# GLN4 (Glutamine--tRNA ligase), Saccharomyces cerevisiae [P13188]

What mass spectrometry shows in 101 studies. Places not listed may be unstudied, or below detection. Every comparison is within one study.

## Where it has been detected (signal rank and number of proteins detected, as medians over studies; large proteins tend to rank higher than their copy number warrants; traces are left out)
* cultured cells	#300 of 2800 (92 studies, middle half 200 to 440)
* meiotic cells	#580 of 2600 (1 study)
* colonies	#590 of 2500 (1 study)

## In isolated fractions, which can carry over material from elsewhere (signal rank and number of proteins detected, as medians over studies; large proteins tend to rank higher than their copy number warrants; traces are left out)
* cultured cells, chromatin	#320 of 4300 (2 studies, 250 to 400)
* cultured cells, soluble fraction	#240 of 2200 (4 studies, 220 to 330)
* cultured cells, insoluble fraction	#290 of 3000 (2 studies, 270 to 300)
* cultured cells, cytosol	#310 of 2600 (1 study)
* cultured cells, polysome fraction F2 (disomes)	#240 of 920 (1 study)
* cultured cells, monosome fraction F1	#270 of 1000 (1 study)
* cultured cells, polysome fraction F3	#250 of 840 (1 study)
* cultured cells, nucleus	#510 of 3400 (2 studies, 480 to 550)
* cultured cells, 12,000 g pellet	#1000 of 3600 (1 study)
* cultured cells, 24,000 g pellet	#1000 of 3400 (1 study)
* cultured cells, 3,000 g pellet	#1200 of 3900 (1 study)

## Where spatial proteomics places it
* cytosol	yeast cells

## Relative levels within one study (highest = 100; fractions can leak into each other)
* fractions of cultured cells: whole 100, crude membranes 16, ER membranes, Rtn1 immunoisolation 14, carbonate-washed membranes 10
* fractions of cultured cells: cytosol 100, 3,000 g pellet 26, 1,000 g pellet 22, 12,000 g pellet 20, down to 78,000 g pellet 5

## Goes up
* 42 °C for 30 min vs 25 °C — Saccharomyces cerevisiae cultures (total lysate) — 1.6-fold (n=3)
* Zeocin vs untreated, in wild-type cells — chromatin fraction of alpha-factor G1-arrested Saccharomyces cerevisiae cells — 1.3-fold (n=3)

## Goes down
* tunicamycin (4 h) vs untreated — wild-type Saccharomyces cerevisiae cells grown in SCD medium — 1.6-fold (n=4)
* 46 °C for 30 min vs 25 °C — soluble fraction of Saccharomyces cerevisiae cultures — 2.4-fold (n=3)
* replicatively aged vs young cells, both in normal 2% dextrose — whole-cell extracts of Saccharomyces cerevisiae cells sorted by replicative age — 3.4-fold (n=3)
* ethanol vs glucose as carbon source, wild type — Saccharomyces cerevisiae cells — 1.5-fold (n=4)

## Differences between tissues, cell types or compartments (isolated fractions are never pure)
* pellet vs supernatant fraction, unstressed — high-speed sedimentation fractions of cross-linked lysate of Saccharomyces cerevisiae cells expressing Myc-tagged Tpk3 — 70-fold lower (n=3)
* Elo3-isolated ER membranes vs whole cell lysate — Saccharomyces cerevisiae cells expressing Elo3 bait grown in SCD complete medium — 3.9-fold lower (n=3)
* Rtn1-isolated ER membranes vs whole cell lysate — Saccharomyces cerevisiae cells expressing Rtn1 bait grown in SCD complete medium — 3.6-fold lower (n=3)